## Dihydroorotate dehydrogenase (quinone) (pyrD), Proteus mirabilis [B4EVC3]

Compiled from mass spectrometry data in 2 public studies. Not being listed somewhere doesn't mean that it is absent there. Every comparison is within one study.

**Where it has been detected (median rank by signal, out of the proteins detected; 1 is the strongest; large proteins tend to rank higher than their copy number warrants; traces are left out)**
  cultured cells [#200 of 1700 (1 study)]
  biofilm (Proteus mirabilis with Enterococcus faecalis) [#1200 of 5000 (1 study)]
  biofilm (Proteus mirabilis with Escherichia coli with Enterococcus faecalis) [#1500 of 5700 (1 study)]
  biofilm (Proteus mirabilis with Escherichia coli) [#1500 of 5300 (1 study)]